Proteins of undepleted human blood plasma measured by data-independent acquisition

Human blood plasma was digested directly, without removing albumin or immunoglobulins, and analysed by data-independent acquisition mass spectrometry. This was part of building a low-cost workflow for thousands of samples from a trial of the lipid-lowering drug fenofibrate in adults with type 2 diabetes. Without depletion, such a workflow reaches mainly the most abundant plasma proteins.

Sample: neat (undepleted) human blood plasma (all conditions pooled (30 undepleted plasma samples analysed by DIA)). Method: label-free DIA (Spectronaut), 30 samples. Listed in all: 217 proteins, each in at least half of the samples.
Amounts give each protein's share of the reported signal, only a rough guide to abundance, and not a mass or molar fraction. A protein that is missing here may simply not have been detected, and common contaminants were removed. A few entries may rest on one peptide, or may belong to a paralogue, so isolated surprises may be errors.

* ALB Albumin: 480000 ppm
* IGHG1 Immunoglobulin heavy constant gamma 1: 43000 ppm
* IGHG2 Immunoglobulin heavy constant gamma 2: 32000 ppm
* IGKC Immunoglobulin kappa constant: 26000 ppm
* TF Serotransferrin: 25000 ppm
* APOA1 Apolipoprotein A-I: 25000 ppm
* FGB Fibrinogen beta chain: 22000 ppm
* SERPINA1 Alpha-1-antitrypsin: 21000 ppm
* FGA Fibrinogen alpha chain: 19000 ppm
* IGHA2 Immunoglobulin heavy constant alpha 2: 18000 ppm
* ORM1 Alpha-1-acid glycoprotein 1: 15000 ppm
* IGHM Immunoglobulin heavy constant mu: 14000 ppm
* HP Haptoglobin: 12000 ppm
* FGG Fibrinogen gamma chain: 12000 ppm
* IGLC2/IGLC3 Immunoglobulin lambda constant 2: 12000 ppm
* TTR Transthyretin: 11000 ppm
* A2M Alpha-2-macroglobulin: 9000 ppm
* C3 Complement C3: 9000 ppm
* IGHA1 Immunoglobulin heavy constant alpha 1: 8400 ppm
* IGLL5 Immunoglobulin lambda-like polypeptide 5: 7600 ppm
* IGKV3D-11/IGKV3-11 Immunoglobulin kappa variable 3D-11: 7400 ppm
* IGHV6-1 Immunoglobulin heavy variable 6-1: 7300 ppm
* APOA2 Apolipoprotein A-II: 6200 ppm
* HPX Hemopexin: 6000 ppm
* IGKV3-15 Immunoglobulin kappa variable 3-15: 5600 ppm
* ORM2 Alpha-1-acid glycoprotein 2: 5200 ppm
* IGKV3-20 Immunoglobulin kappa variable 3-20: 4800 ppm
* APOC3 Apolipoprotein C-III: 4400 ppm
* GC Vitamin D-binding protein: 4200 ppm
* A1BG Alpha-1B-glycoprotein: 4000 ppm
* C4A Complement C4-A: 3400 ppm
* APOH Beta-2-glycoprotein 1: 3400 ppm
* CFH Complement factor H: 3400 ppm
* VTN Vitronectin: 3200 ppm
* APOB Apolipoprotein B-100: 3100 ppm
* IGHG3 Immunoglobulin heavy constant gamma 3: 3100 ppm
* IGKV4-1 Immunoglobulin kappa variable 4-1: 3000 ppm
* IGHV3-74 Immunoglobulin heavy variable 3-74: 3000 ppm
* IGKV3D-20 Immunoglobulin kappa variable 3D-20: 2800 ppm
* AHSG Alpha-2-HS-glycoprotein: 2700 ppm
* KNG1 Kininogen-1: 2600 ppm
* HBB Hemoglobin subunit beta: 2500 ppm
* IGHV3-73 Immunoglobulin heavy variable 3-73: 2400 ppm
* PZP Pregnancy zone protein: 2100 ppm
* SERPINC1 Antithrombin-III: 1900 ppm
* PI16 Peptidase inhibitor 16: 1900 ppm
* IGHV3-7 Immunoglobulin heavy variable 3-7: 1800 ppm
* IGLV1-47 Immunoglobulin lambda variable 1-47: 1800 ppm
* SERPING1 Plasma protease C1 inhibitor: 1700 ppm
* APOC2 Apolipoprotein C-II: 1700 ppm
* HBA1 Hemoglobin subunit alpha: 1700 ppm
* ITIH2 Inter-alpha-trypsin inhibitor heavy chain H2: 1700 ppm
* PLG Plasminogen: 1600 ppm
* PF4/PF4V1 Platelet factor 4: 1600 ppm
* IGKV1-39/IGKV1D-39 Immunoglobulin kappa variable 1-39: 1500 ppm
* F2 Prothrombin: 1500 ppm
* SERPINA3 Alpha-1-antichymotrypsin: 1400 ppm
* RBP4 Retinol-binding protein 4: 1400 ppm
* CLU Clusterin: 1400 ppm
* IGKV1D-33/IGKV1-33 Immunoglobulin kappa variable 1D-33: 1400 ppm
* APOC1 Apolipoprotein C-I: 1300 ppm
* IGKV2-28/IGKV2D-28 Immunoglobulin kappa variable 2-28: 1300 ppm
* HPR Haptoglobin-related protein: 1200 ppm
* C4BPA C4b-binding protein alpha chain: 1200 ppm
* APOE Apolipoprotein E: 1200 ppm
* IGHG4 Immunoglobulin heavy constant gamma 4: 1200 ppm
* IGHV2-70D Immunoglobulin heavy variable 2-70D: 1200 ppm
* CP Ceruloplasmin: 1100 ppm
* AZGP1 Zinc-alpha-2-glycoprotein: 1100 ppm
* APOA4 Apolipoprotein A-IV: 1000 ppm
* C1QC Complement C1q subcomponent subunit C: 1000 ppm
* AFM Afamin: 1000 ppm
* CD5L CD5 antigen-like: 1000 ppm
* IGLV8-61 Immunoglobulin lambda variable 8-61: 980 ppm
* AMBP Protein AMBP: 940 ppm
* ITIH4 Inter-alpha-trypsin inhibitor heavy chain H4: 940 ppm
* IGKV1-5 Immunoglobulin kappa variable 1-5: 930 ppm
* SAA4 Serum amyloid A-4 protein: 870 ppm
* IGKV3D-15 Immunoglobulin kappa variable 3D-15: 850 ppm
* HRG Histidine-rich glycoprotein: 850 ppm
* JCHAIN Immunoglobulin J chain: 820 ppm
* C1QB Complement C1q subcomponent subunit B: 780 ppm
* IGLV4-60 Immunoglobulin lambda variable 4-60: 770 ppm
* AGT Angiotensinogen: 740 ppm
* FN1 Fibronectin: 730 ppm
* IGKV2-24 Immunoglobulin kappa variable 2-24: 710 ppm
* CFB Complement factor B: 710 ppm
* ITIH1 Inter-alpha-trypsin inhibitor heavy chain H1: 690 ppm
* APOM Apolipoprotein M: 690 ppm
* IGHD Immunoglobulin heavy constant delta: 690 ppm
* IGHV3-30/IGHV3-30-5 Immunoglobulin heavy variable 3-30: 670 ppm
* SERPINA6 Corticosteroid-binding globulin: 670 ppm
* IGHV3-49 Immunoglobulin heavy variable 3-49: 660 ppm
* CFD Complement factor D: 650 ppm
* SERPINF2 Alpha-2-antiplasmin: 640 ppm
* H3C1/H3-3A/H3-4/… Histone H3.1: 620 ppm
* PON1 Serum paraoxonase/arylesterase 1: 620 ppm
* APCS Serum amyloid P-component: 610 ppm
* IGKV2-30 Immunoglobulin kappa variable 2-30: 600 ppm
* SERPIND1 Heparin cofactor 2: 590 ppm
* LRG1 Leucine-rich alpha-2-glycoprotein: 580 ppm
* IGHV1-2 Immunoglobulin heavy variable 1-2: 560 ppm
* C1S Complement C1s subcomponent: 520 ppm
* IGKV1-8 Immunoglobulin kappa variable 1-8: 510 ppm
* IGLV1-40 Immunoglobulin lambda variable 1-40: 480 ppm
* PGLYRP2 N-acetylmuramoyl-L-alanine amidase: 480 ppm
* C1QA Complement C1q subcomponent subunit A: 480 ppm
* IGLV3-21 Immunoglobulin lambda variable 3-21: 480 ppm
* C4B Complement C4-B: 460 ppm
* APOD Apolipoprotein D: 450 ppm
* GAPDH Glyceraldehyde-3-phosphate dehydrogenase: 450 ppm
* GSN Gelsolin: 410 ppm
* LPA Apolipoprotein(a): 410 ppm
* IGHV1-69 Immunoglobulin heavy variable 1-69: 400 ppm
* IGKV1D-13/IGKV1-13 Immunoglobulin kappa variable 1D-13: 390 ppm
* IGLV1-44 Immunoglobulin lambda variable 1-44: 390 ppm
* LUM Lumican: 370 ppm
* C5 Complement C5: 360 ppm
* CFI Complement factor I: 360 ppm
* IGHV1-69D Immunoglobulin heavy variable 1-69D: 340 ppm
* F12 Coagulation factor XII: 330 ppm
* CFP Properdin: 330 ppm
* IGLV2-18 Immunoglobulin lambda variable 2-18: 330 ppm
* PROS1 Vitamin K-dependent protein S: 310 ppm
* IGHV3-72 Immunoglobulin heavy variable 3-72: 310 ppm
* IGLV3-25 Immunoglobulin lambda variable 3-25: 300 ppm
* SELENOP Selenoprotein P: 280 ppm
* C9 Complement component C9: 260 ppm
* ADGRL4 Adhesion G protein-coupled receptor L4: 260 ppm
* C6 Complement component C6: 260 ppm
* C2 Complement C2: 260 ppm
* IGHV3-64D Immunoglobulin heavy variable 3-64D: 240 ppm
* C8B Complement component C8 beta chain: 240 ppm
* KLKB1 Plasma kallikrein: 230 ppm
* IGFALS Insulin-like growth factor-binding protein complex acid labile subunit: 230 ppm
* IGKV1-17 Immunoglobulin kappa variable 1-17: 230 ppm
* FBLN1 Fibulin-1: 220 ppm
* SERPINA4 Kallistatin: 210 ppm
* C1R Complement C1r subcomponent: 210 ppm
* C8A Complement component C8 alpha chain: 210 ppm
* C7 Complement component C7: 210 ppm
* IGHV4-4 Immunoglobulin heavy variable 4-4: 200 ppm
* IGHV5-51 Immunoglobulin heavy variable 5-51: 200 ppm
* IGLV1-51 Immunoglobulin lambda variable 1-51: 200 ppm
* C1RL Complement C1r subcomponent-like protein: 200 ppm
* IGKV1-16 Immunoglobulin kappa variable 1-16: 190 ppm
* GPX3 Glutathione peroxidase 3: 190 ppm
* IGHV4-34 Immunoglobulin heavy variable 4-34: 190 ppm
* IGFBP3 Insulin-like growth factor-binding protein 3: 180 ppm
* ACTC1/ACTA1 Actin, alpha cardiac muscle 1: 180 ppm
* IGLL1 Immunoglobulin lambda-like polypeptide 1: 180 ppm
* IGLV2-14 Immunoglobulin lambda variable 2-14: 180 ppm
* ITIH3 Inter-alpha-trypsin inhibitor heavy chain H3: 180 ppm
* SAA1 Serum amyloid A-1 protein: 180 ppm
* SERPINF1 Pigment epithelium-derived factor: 170 ppm
* APOC4 Apolipoprotein C-IV: 170 ppm
* IGHV3-9/IGHV3-43D Immunoglobulin heavy variable 3-9: 170 ppm
* APOL1 Apolipoprotein L1: 160 ppm
* CPN2 Carboxypeptidase N subunit 2: 160 ppm
* IGLV3-19 Immunoglobulin lambda variable 3-19: 160 ppm
* CLEC3B Tetranectin: 150 ppm
* CFHR1 Complement factor H-related protein 1: 150 ppm
* CPN1 Carboxypeptidase N catalytic chain: 150 ppm
* IGLC7 Immunoglobulin lambda constant 7: 150 ppm
* H4C1 Histone H4: 140 ppm
* LCAT Phosphatidylcholine-sterol acyltransferase: 140 ppm
* ECM1 Extracellular matrix protein 1: 140 ppm
* IGLV3-10 Immunoglobulin lambda variable 3-10: 140 ppm
* ATRN Attractin: 140 ppm
* HABP2 Factor VII-activating protease: 140 ppm
* FCN3 Ficolin-3: 130 ppm
* SELL L-selectin: 130 ppm
* H2AC4/H2AZ1/H2AC11/… Histone H2A type 1-B/E: 130 ppm
* IGHV3-15 Immunoglobulin heavy variable 3-15: 130 ppm
* PROZ Vitamin K-dependent protein Z: 120 ppm
* C8G Complement component C8 gamma chain: 120 ppm
* IGHV2-26 Immunoglobulin heavy variable 2-26: 120 ppm
* SERPINA7 Thyroxine-binding globulin: 110 ppm
* GPLD1 Phosphatidylinositol-glycan-specific phospholipase D: 110 ppm
* LGALS3BP Galectin-3-binding protein: 110 ppm
* IGHV1-18 Immunoglobulin heavy variable 1-18: 100 ppm
* C4BPB C4b-binding protein beta chain: 100 ppm
* IGKV1D-16 Immunoglobulin kappa variable 1D-16: 99 ppm
* PNPLA8 Calcium-independent phospholipase A2-gamma: 96 ppm
* CNDP1 Beta-Ala-His dipeptidase: 95 ppm
* IGLV6-57 Immunoglobulin lambda variable 6-57: 90 ppm
* PPBP Platelet basic protein: 89 ppm
* SERPINA5 Plasma serine protease inhibitor: 84 ppm
* CRP C-reactive protein: 83 ppm
* CST3 Cystatin-C: 82 ppm
* IGLV3-1 Immunoglobulin lambda variable 3-1: 79 ppm
* BCHE Cholinesterase: 78 ppm
* BTD Biotinidase: 77 ppm
* FLNA Filamin-A: 77 ppm
* IGHV1-24 Immunoglobulin heavy variable 1-24: 75 ppm
* LBP Lipopolysaccharide-binding protein: 75 ppm
* CPB2 Carboxypeptidase B2: 73 ppm
* IGLV2-11 Immunoglobulin lambda variable 2-11: 69 ppm
* IGKV6D-21 Immunoglobulin kappa variable 6D-21: 65 ppm
* TLN1 Talin-1: 62 ppm
* IGLV1-36 Immunoglobulin lambda variable 1-36: 54 ppm
* EFEMP1 EGF-containing fibulin-like extracellular matrix protein 1: 54 ppm
* F13B Coagulation factor XIII B chain: 53 ppm
* HBD Hemoglobin subunit delta: 49 ppm
* VWF von Willebrand factor: 43 ppm
* MYH9 Myosin-9: 43 ppm
* IGLV4-69 Immunoglobulin lambda variable 4-69: 42 ppm
* HLA-A/HLA-B HLA class I histocompatibility antigen, A alpha chain: 41 ppm
* IGKV6-21 Immunoglobulin kappa variable 6-21: 39 ppm
* IGFBP6 Insulin-like growth factor-binding protein 6: 37 ppm
* F5 Coagulation factor V: 37 ppm
* IGHV1-8 Immunoglobulin heavy variable 1-8: 35 ppm
* TUBB4A/TUBB/TUBB4B Tubulin beta-4A chain: 29 ppm
* THBS1 Thrombospondin-1: 28 ppm
* F9 Coagulation factor IX: 18 ppm
* CARD9 Caspase recruitment domain-containing protein 9: 6.7 ppm, seen in 24 of 30
* WASHC2A/WASHC2C WASH complex subunit 2A: 4.5 ppm, seen in 23 of 30

Albumin leads by a wide margin, followed by immunoglobulin constant chains, transferrin, apolipoprotein A-I, fibrinogen chains and acute-phase proteins such as alpha-1-antitrypsin and alpha-1-acid glycoprotein, the expected top of the plasma proteome. Many immunoglobulin variable-region entries also appear; these reflect each donor's antibody repertoire. Haemoglobin chains are present at low levels, which usually points to slight red-cell lysis during collection or handling. Values are each protein's share of the total measured signal, not absolute concentrations. The 30 samples come from 15 trial participants, each sampled before and after fenofibrate treatment, so they are not 30 independent individuals.